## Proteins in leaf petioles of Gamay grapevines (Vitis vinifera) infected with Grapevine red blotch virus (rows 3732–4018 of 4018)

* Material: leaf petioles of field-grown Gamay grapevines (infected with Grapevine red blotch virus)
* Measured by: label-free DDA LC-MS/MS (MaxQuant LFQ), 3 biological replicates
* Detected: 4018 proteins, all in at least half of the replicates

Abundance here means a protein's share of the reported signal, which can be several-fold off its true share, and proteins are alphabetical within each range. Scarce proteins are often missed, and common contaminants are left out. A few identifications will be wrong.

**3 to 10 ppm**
gene name	accession	protein name
4CL	H2E8S2	Coumaroyl-CoA ligase
I2E7N9	I2E7N9	Carotenoid cleavage dioxygenase 1
petD	Q0ZIY8	Cytochrome b6-f complex subunit 4
PLDalpha3	F6H325	Phospholipase D alpha 3
rd22c	C3VIX9	RD22
rpl22	Q0ZIX9	50S ribosomal protein L22, chloroplastic
VITISV_001651	A5ARH1	non-specific serine/threonine protein kinase
VITISV_004153	A5AG38	NAD-dependent epimerase/dehydratase domain-containing protein
VITISV_004513	A5AWP2	Coatomer subunit beta
VITISV_005641	A5C8A7	DnaJ protein-like
VITISV_015731	A5BEN4	5'-nucleotidase
VITISV_016593	A5C0J5	alpha,alpha-trehalose-phosphate synthase (UDP-forming)
VITISV_023631	A5C8V3	5'-deoxynucleotidase
VITISV_027762	A5BH21	glycerophosphodiester phosphodiesterase
VITISV_028064	A5BPJ2	DRBM domain-containing protein
VITISV_028558	A5AKX0	Uncharacterized protein
VITISV_029393	A5AII4	Protein BOLA2
VITISV_030698	A5AID7	Uncharacterized protein
VITISV_032031	A5AX87	Geranylgeranyl pyrophosphate synthase, chloroplastic
VITISV_034376	A5BF52	Post-GPI attachment to proteins factor 3
VITISV_034916	A5C1X7	Uncharacterized protein
VITISV_036765	A5BJW9	glutamine--tRNA ligase
VITISV_037152	A5C5F7	Disease resistance RPP13-like protein 1
VITISV_037862	A5AFM3	leucine--tRNA ligase
VITISV_040233	A5BEK8	Uncharacterized protein
VIT_00s0203g00040	D7UDP4	MSP domain-containing protein
VIT_00s0253g00040	F6GYV9	L-ascorbate oxidase-like
VIT_00s0323g00050	F6HHR9	Pectinesterase inhibitor domain-containing protein
VIT_01s0011g02180	F6HF46	RRM domain-containing protein
VIT_01s0026g00610	F6HPK8	NLR family CARD domain-containing protein 3
VIT_01s0026g01860	F6HPE7	Vacuolar protein sorting-associated protein 29
VIT_01s0137g00010	A5BAM7	NADH dehydrogenase [ubiquinone] 1 beta subcomplex subunit 7
VIT_01s0146g00270	D7U5Z9	Delta(3,5)-Delta(2,4)-dienoyl-CoA isomerase, peroxisomal
VIT_01s0150g00290	D7TFK4	No exine formation 1
VIT_02s0012g01800	D7TTT5	CS domain-containing protein
VIT_02s0025g02480	D7TVQ3	Protein kinase domain-containing protein
VIT_02s0025g04640	F6HUI9	MINDY deubiquitinase domain-containing protein
VIT_02s0033g01370	D7U403	Urea-proton symporter DUR3
VIT_02s0033g01410	D7U407	Glycoside hydrolase family 31 N-terminal domain-containing protein
VIT_02s0087g00190	D7TFG0	SH3 domain-containing protein
VIT_03s0017g01640	D7TUC2	cysteine--tRNA ligase
VIT_03s0017g01930	D7TUE2	Cytochrome P450 97B2, chloroplastic
VIT_03s0038g02620	F6I0Z0	RRM domain-containing protein
VIT_03s0063g02410	F6HQL6	SWI/SNF complex subunit SWI3D
VIT_03s0110g00350	D7TR21	Tetraketide alpha-pyrone reductase 1
VIT_04s0008g04300	D7SUI5	J domain-containing protein
VIT_04s0044g01510	D7U4C5	Histone deacetylase
VIT_05s0020g01830	A7NW79	CASP-like protein 1D1
VIT_05s0020g02600	D7T6Q6	Serine incorporator 3
VIT_05s0077g02080	D7SYC1	Dihydrolipoamide acetyltransferase component of pyruvate dehydrogenase complex
VIT_05s0094g00800	F6HB26	U5 small nuclear ribonucleoprotein 40 kDa protein
VIT_06s0004g05490	D7SK79	Uncharacterized protein
VIT_06s0004g07570	F6GUH3	E3 ubiquitin-protein ligase listerin
VIT_06s0004g07730	D7SJM2	Protein TIC110, chloroplastic
VIT_06s0004g08210	F6GU76	Protein kinase domain-containing protein
VIT_06s0080g01150	A5ACY7	Nuclear speckle splicing regulatory protein 1 N-terminal domain-containing protein
VIT_07s0005g01600	D7U2J6	RNA helicase
VIT_07s0005g01670	F6HZB0	Uncharacterized protein
VIT_07s0031g00650	A5BA53	Protein DCL, chloroplastic
VIT_07s0031g00820	D7SVZ1	Methionine aminopeptidase
VIT_07s0031g02310	D7SWD3	Disease resistance R13L4/SHOC-2-like LRR domain-containing protein
VIT_07s0141g00220	D7SQJ7	BHLH domain-containing protein
VIT_08s0007g05720	D7TIK4	Cysteine-rich transmembrane domain-containing protein
VIT_08s0007g06830	F6HLH1	Uncharacterized protein
VIT_08s0032g00110	F6I3L3	RRM domain-containing protein
VIT_08s0040g02400	F6HQZ3	Interactor of constitutive active ROPs 2, chloroplastic
VIT_08s0056g00740	F6HMU8	Uncharacterized protein
VIT_08s0056g01150	D7TL34	NADH-cytochrome b5 reductase
VIT_08s0058g00540	F6GXT3	Protein kinase domain-containing protein
VIT_08s0105g00550	D7SY28	Protein SCO1-like 1, mitochondrial
VIT_09s0002g01450	D7TZU0	NAD(P)-binding domain-containing protein
VIT_09s0002g02410	D7U023	RNA-binding protein with multiple splicing 2
VIT_09s0002g04360	D7U0I4	Cyanobacterial aminoacyl-tRNA synthetase CAAD domain-containing protein
VIT_09s0002g08470	F6HXM9	Probable quinone oxidoreductase
VIT_09s0018g01270	F6HBT1	Ribulose bisphosphate carboxylase/oxygenase activase, chloroplastic
VIT_10s0003g00540	F6HM54	Uncharacterized protein
VIT_10s0003g02610	F6HMG5	Uncharacterized protein
VIT_10s0003g03870	D7TKA5	Ornithine aminotransferase
VIT_10s0116g00100	D7TR68	Protein kinase domain-containing protein
VIT_11s0016g04530	D7TBU5	RecQ mediated genome instability protein 1 OB-fold domain-containing protein
VIT_11s0118g00440	F6HCH5	CYTH domain-containing protein
VIT_11s0118g00630	D7T4Z8	Protein CHLORORESPIRATORY REDUCTION 6, chloroplastic
VIT_12s0028g03630	F6H5D3	E2 ubiquitin-conjugating enzyme
VIT_12s0055g00900	D7STD2	Uncharacterized protein
VIT_12s0059g00260	F6HI92	Ubiquitin-like domain-containing protein
VIT_12s0134g00460	F6GXR3	Ig-like domain-containing protein
VIT_13s0047g00170	F6HIW7	RING-type domain-containing protein
VIT_13s0067g01710	F6HC61	S1 motif domain-containing protein
VIT_13s0073g00160	D7T3D4	SnoaL-like domain-containing protein
VIT_14s0030g01520	D7TUP8	Cysteine synthase
VIT_14s0066g00400	F6HUU2	Chalcone isomerase domain-containing protein
VIT_14s0066g02410	F6HV69	aminobutyraldehyde dehydrogenase
VIT_14s0068g00110	F6H477	Protein kinase domain-containing protein
VIT_14s0068g00160	A5B0H0	Rapid ALkalinization Factor
VIT_14s0171g00270	D7UBF1	COP9 signalosome complex subunit 3
VIT_16s0013g01680	D7U7C1	beta-aspartyl-peptidase
VIT_16s0022g00490	A5B4N8	Embryo yellow protein
VIT_16s0050g01150	F6H6C3	Histidine kinase/HSP90-like ATPase domain-containing protein
VIT_16s0050g01430	F6H6A9	Protein SAR DEFICIENT 4
VIT_16s0100g00470	F6HP64	BAG family molecular chaperone regulator 1
VIT_17s0000g00660	A5AYJ4	Metalloenzyme domain-containing protein
VIT_17s0000g06180	F6GT81	AB hydrolase-1 domain-containing protein
VIT_17s0000g08810	F6GSL4	Protein modifier OF SNC1 1
VIT_18s0001g06590	E0CRQ3	RNA-binding protein CP33, chloroplastic
VIT_18s0001g12640	F6H053	CBS domain-containing protein
VIT_18s0001g15710	F6H0A8	Thioredoxin domain-containing protein
VIT_18s0041g01040	F6I3W5	Glycosyltransferase
VIT_18s0076g00310	F6GYV0	Eukaryotic translation initiation factor 5B
VIT_18s0122g00630	D7UDF6	NAD-dependent epimerase/dehydratase domain-containing protein
VIT_18s0122g00830	F6I6V1	C2 NT-type domain-containing protein
VIT_18s0157g00090	F6H6R4	Tryptophan aminotransferase-related protein 4
VIT_19s0014g01690	E0CSC0	Protein IQ-DOMAIN 1
VIT_19s0014g04730	F6H2H3	Uncharacterized protein
VIT_19s0015g01790	F6I4W9	WPP domain-interacting protein 1
VIT_19s0027g00030	D7SX25	Cytochrome P450 CYP72A219
VIT_19s0027g00130	F6H4W1	Translation initiation factor IF-2, chloroplastic
VIT_19s0090g00310	F6HEJ4	AT hook motif-containing protein
VIT_19s0090g01280	F6HET7	Lipid-binding serum glycoprotein C-terminal domain-containing protein
ycf4	Q0ZJ09	Photosystem I assembly protein Ycf4

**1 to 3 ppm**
gene	protein id	description
CBL06	A5C5W6	protein-serine/threonine phosphatase
COI1	H9NEC8	Coronatine insensitive 1
VITISV_003027	A5BP77	15-hydroxyprostaglandin dehydrogenase [NAD(+)]
VITISV_003476	A5BHQ2	Phosphotransferase
VITISV_005967	A5AMI4	Methyltransferase type 11 domain-containing protein
VITISV_008111	A5BPV4	Uncharacterized protein
VITISV_008965	A5BSH9	Phosphate transporter
VITISV_014605	A5B440	FRIGIDA-like protein
VITISV_014803	A5BD53	Indeterminate(ID)-domain 5
VITISV_019851	A5C8P3	MPN domain-containing protein
VITISV_020007	A5B730	ascorbate ferrireductase (transmembrane)
VITISV_020873	A5AXB8	Inositol-1-monophosphatase
VITISV_024924	A5BIP6	Uncharacterized protein
VITISV_026126	A5B9W1	ABC transporter domain-containing protein
VITISV_028979	A5AXU6	Plastid movement impaired 2
VITISV_030076	A5B3N8	Uncharacterized protein
VITISV_033920	A5AVR2	NADH:flavin oxidoreductase/NADH oxidase N-terminal domain-containing protein
VITISV_034450	A5AXY1	Asparagine synthetase [glutamine-hydrolyzing]
VITISV_037763	A5BJU7	Aspartic proteinase A1
VITISV_040457	A5APT2	GYF domain-containing protein
VITISV_043049	A5BJ94	SUN domain-containing protein
VIT_00s0207g00240	F6I231	Tetratricopeptide SHNi-TPR domain-containing protein
VIT_00s0220g00090	D7SYP8	Mitochondrial proton/calcium exchanger protein
VIT_00s0229g00110	F6I040	Agenet domain-containing protein
VIT_00s0250g00020	D7SYX3	Dual specificity protein phosphatase 4
VIT_00s0291g00020	F6GZ10	Uncharacterized protein
VIT_00s0391g00020	F6HJK9	Haloacid dehalogenase-like hydrolase domain-containing protein
VIT_00s0432g00020	F6HRH2	Lunapark zinc ribbon domain-containing protein
VIT_00s0531g00050	F6HRX1	Acetyl-CoA acetyltransferase, cytosolic 2
VIT_00s0598g00040	F6HD81	Uncharacterized protein
VIT_00s0865g00020	F6I2F2	Uncharacterized protein
VIT_00s1232g00020	F6HWW7	Large ribosomal subunit protein bL12 C-terminal domain-containing protein
VIT_01s0011g04860	F6HFI3	Auxin efflux carrier component
VIT_01s0011g05280	F6HFG2	Transmembrane protein 214-A
VIT_01s0011g06240	D7T8G7	Cytochrome b561 domain-containing protein
VIT_01s0146g00060	D7U5Y0	Glucose-6-phosphate 1-dehydrogenase
VIT_01s0150g00600	F6HJ96	Nucleotide exchange factor Fes1 domain-containing protein
VIT_02s0025g02660	F6HU78	Protein GPR107
VIT_03s0017g01410	D6CH20	Cysteine-rich transmembrane domain-containing protein
VIT_03s0038g02070	F6I117	AIG1-type G domain-containing protein
VIT_03s0038g03560	F6I0T6	Chromo domain-containing protein
VIT_03s0038g04390	F6I0M9	Late embryogenesis abundant protein
VIT_03s0088g00630	F6HBP2	Uncharacterized protein
VIT_03s0097g00670	D7TY76	Uncharacterized protein
VIT_04s0008g00140	F6GZC5	Chitin-binding type-1 domain-containing protein
VIT_04s0008g01440	D7STT2	Mitochondrial distribution and morphology protein 35
VIT_04s0008g03880	D7SUE8	Beta-adaptin-like protein
VIT_04s0008g04160	F6H3F1	BURP domain-containing protein
VIT_04s0008g04240	F6H3F7	2Fe-2S ferredoxin-type domain-containing protein
VIT_04s0008g05800	D7SUX3	Tudor domain-containing protein
VIT_04s0023g00080	D7SPU4	Protein LUTEIN DEFICIENT 5, chloroplastic
VIT_04s0023g01890	D7SPC8	Late embryogenesis abundant protein D-29
VIT_04s0023g02920	F6GWQ3	Protein FMP32, mitochondrial
VIT_04s0043g00870	D7TDV0	Uncharacterized protein
VIT_04s0044g01310	D7U4E0	NAD(P)H-quinone oxidoreductase subunit O, chloroplastic
VIT_05s0020g01880	F6HDH6	NAD(P)-binding Rossmann-fold superfamily protein
VIT_05s0020g02640	F6HDL3	Uncharacterized protein
VIT_05s0020g02880	F6HDM4	Glucose-1-phosphate adenylyltransferase
VIT_05s0020g03720	F6HDR7	Protein CDC73-like
VIT_05s0029g00350	F6GWF0	Heat stress transcription factor A-5
VIT_05s0062g00430	F6I4E0	Glycosyltransferase
VIT_05s0077g00550	F6H703	Beta-glucosidase-like SFR2, chloroplastic
VIT_05s0077g00790	F6H717	Uncharacterized protein
VIT_06s0004g06760	D7SJW3	NADH:ubiquinone reductase (non-electrogenic)
VIT_06s0009g01200	D7T1K2	Protein argonaute 4
VIT_07s0005g01460	D7U2I4	Probable glutamyl endopeptidase, chloroplastic
VIT_07s0005g01770	A5ADC4	RNA helicase
VIT_07s0031g00680	D7SVY1	red chlorophyll catabolite reductase
VIT_07s0031g01420	F6H4A0	ABC1 atypical kinase-like domain-containing protein
VIT_07s0031g01560	D7SW56	Uncharacterized protein
VIT_07s0104g00110	F6HQ79	Antifungal protein ginkbilobin-2
VIT_07s0104g00370	F6HQ64	Isoamylase 2, chloroplastic
VIT_07s0104g01030	D7TP64	Serine/threonine-protein phosphatase
VIT_07s0141g00250	F6HWM2	CG-1 domain-containing protein
VIT_08s0007g01460	D7THE7	Peptidylprolyl isomerase
VIT_08s0007g03300	F6HKL2	Iron-sulfur cluster biosynthesis family protein
VIT_08s0007g03940	F6HKH5	C2H2-type domain-containing protein
VIT_08s0007g04520	F6HKE5	Nicotinate N-methyltransferase 1
VIT_08s0007g05080	D7TIR0	Small acidic protein-like domain-containing protein
VIT_08s0007g05490	F6HLQ8	Pyruvate kinase
VIT_08s0007g06300	D7TIF7	RRM domain-containing protein
VIT_08s0007g07240	F6HLE6	Importin N-terminal domain-containing protein
VIT_08s0032g00460	F6I3N1	Aminotransferase-like plant mobile domain-containing protein
VIT_08s0032g00690	D7U8N0	D-lactate dehydrogenase (cytochrome)
VIT_08s0058g00270	D7SQV1	Importin N-terminal domain-containing protein
VIT_08s0058g00370	D7SQU2	GYF domain-containing protein
VIT_08s0105g00460	D7SY23	Acyl-coenzyme A oxidase 4, peroxisomal
VIT_09s0002g00390	D7TZK5	Translation initiation factor eIF2B subunit alpha
VIT_09s0002g00550	F6HXP3	GDSL esterase/lipase 1
VIT_09s0002g00910	F6HXU7	Exocyst subunit Exo70 family protein
VIT_09s0002g02610	D7U042	Jacalin-type lectin domain-containing protein
VIT_09s0002g03510	F6HYA2	Protein PAF1-like
VIT_09s0002g04600	D7U0K6	Ras-related protein RHN1
VIT_09s0002g05110	F6HX39	Integrase catalytic domain-containing protein
VIT_09s0002g07210	D7U151	Chaperone protein DnaJ
VIT_09s0002g07340	F6HXG0	BED-type domain-containing protein
VIT_09s0002g08370	D7TZB7	CTLH domain-containing protein
VIT_10s0003g04970	D7TKK1	N-acetyl-D-glucosamine kinase
VIT_10s0042g00140	F6HIN2	Dihydroorotate dehydrogenase (quinone), mitochondrial
VIT_11s0016g05620	F6HHA4	CTLH domain-containing protein
VIT_11s0065g00140	F6H9N7	non-specific serine/threonine protein kinase
VIT_12s0028g03430	E0CTF6	RNA polymerase II subunit 5-mediating protein-like
VIT_12s0057g01010	F6HHP9	Transcription factor CBF/NF-Y/archaeal histone domain-containing protein
VIT_13s0019g02890	F6HNQ1	Glycosyltransferase
VIT_13s0019g04770	F6HND4	Exocyst complex component Sec8
VIT_13s0101g00430	D7TNZ1	Uncharacterized protein
VIT_14s0006g01240	F6HSK3	AMP-activated protein kinase glycogen-binding domain-containing protein
VIT_14s0006g02140	F6HSN2	UDP-glycosyltransferase 89A2
VIT_14s0030g01740	D7TUM8	Zeta-carotene desaturase
VIT_14s0060g01100	D7UA37	Cytochrome c-552/DMSO reductase-like haem-binding domain-containing protein
VIT_14s0060g01180	A5C7Q8	Homeobox protein knotted-1-like 1
VIT_14s0060g02430	F6I4K9	PsbP C-terminal domain-containing protein
VIT_14s0060g02680	D7U9R4	Cyclin-H1-1
VIT_14s0066g01810	F6HV24	Senescence-associated carboxylesterase 101
VIT_14s0068g00500	F6H404	UDP-glycosyltransferase 83A1
VIT_14s0108g01560	D7SXJ4	Alpha-1,4 glucan phosphorylase
VIT_14s0171g00530	F6I5M4	Serine/threonine protein phosphatase 2A regulatory subunit
VIT_14s0219g00250	D7SPY5	Mitochondrial inner membrane protease ATP23
VIT_15s0021g01850	F6GV93	Peptidylprolyl isomerase
VIT_15s0024g01460	D7UB46	AAA+ ATPase domain-containing protein
VIT_15s0046g01940	F6I664	Mechanosensitive ion channel MscS domain-containing protein
VIT_15s0046g02410	F6I638	Aquaporin PIP1-2
VIT_15s0048g00660	D7U7U6	Autophagy-related protein
VIT_16s0013g00240	F6I2K2	4a-hydroxytetrahydrobiopterin dehydratase
VIT_16s0039g00300	D7T7D4	Uncharacterized protein
VIT_16s0039g00690	F6HE87	G-patch domain-containing protein
VIT_16s0050g01070	F6H6D0	CobQ/CobB/MinD/ParA nucleotide binding domain-containing protein
VIT_16s0050g02630	F6H6F7	AAA+ ATPase domain-containing protein
VIT_16s0098g01650	E0CV66	protein-serine/threonine phosphatase
VIT_16s0098g01660	F6H7A0	K Homology domain-containing protein
VIT_17s0000g01200	D7SH03	CBS domain-containing protein CBSCBSPB1
VIT_17s0000g01780	A5AH05	Mitochondrial pyruvate carrier
VIT_17s0000g04750	F6GTF4	UDP-glycosyltransferase 89B1
VIT_17s0000g05850	D7SIE3	ABC transporter domain-containing protein
VIT_17s0000g06240	F6GT77	Uncharacterized protein
VIT_17s0000g08930	D7SHM1	WD40 repeat-containing protein SMU1
VIT_17s0000g10260	D7SHA4	ABC1 atypical kinase-like domain-containing protein
VIT_18s0001g02370	E0CR43	AAA+ ATPase domain-containing protein
VIT_18s0001g02600	F6HJE6	S1 motif domain-containing protein
VIT_18s0001g04860	E0CRG5	Bifunctional aspartate aminotransferase and glutamate/aspartate-prephenate aminotransferase
VIT_18s0001g13260	F6H1K6	Lon protease 2
VIT_18s0072g00400	D7SRD7	Thioredoxin domain-containing protein
VIT_18s0072g00490	D7SRC8	SHSP domain-containing protein
VIT_18s0072g01170	F6GY02	C2 domain-containing protein
VIT_19s0014g01350	F6H2N3	ALOG domain-containing protein
VIT_19s0090g00830	D7T804	Aspartic proteinase A1

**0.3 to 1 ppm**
gene	protein id	name
GATA	E0CTY1	Glutamyl-tRNA(Gln) amidotransferase subunit A, chloroplastic/mitochondrial
VITISV_002058	A5BS33	CTP synthase
VITISV_005665	A5BR22	Protein SRC1
VITISV_007757	A5AIK5	non-specific serine/threonine protein kinase
VITISV_027750	A5ARA8	Protease Do-like PDZ domain-containing protein
VITISV_028729	A5AXH2	DNAJ-containing protein X-domain domain-containing protein
VITISV_034773	A5AU06	isoleucine--tRNA ligase
VIT_01s0011g06030	D7T8I4	CCZ1/INTU/HSP4 first Longin domain-containing protein
VIT_01s0011g06340	D7T8F6	IAA-alanine resistance protein 1
VIT_03s0038g02340	F6I105	HECT-type E3 ubiquitin transferase
VIT_06s0080g01100	D7TCP7	Protein FAM210B, mitochondrial
VIT_08s0007g05550	D7TIL6	Mitochondrial fission 1 protein
VIT_08s0007g07960	D7TI11	J domain-containing protein
VIT_10s0003g04360	F6HLW1	DNA damage-binding protein 1
VIT_14s0060g00650	F6I4V6	Protein NIM1-INTERACTING 1
VIT_14s0060g01680	D7U9Y9	CTLH domain-containing protein
VIT_14s0066g02170	D7TWX6	procollagen-proline 4-dioxygenase
VIT_14s0108g01290	F6H5W4	Uncharacterized protein
VIT_17s0000g05550	F6GTB2	Protein NRT1/ PTR family 2.11
VIT_18s0122g00810	F6I6V3	Uncharacterized protein
ycf3	Q0ZJ19	Photosystem I assembly protein Ycf3

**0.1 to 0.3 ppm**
gene	accession	protein name
rpl33	Q0ZIZ9	Large ribosomal subunit protein bL33c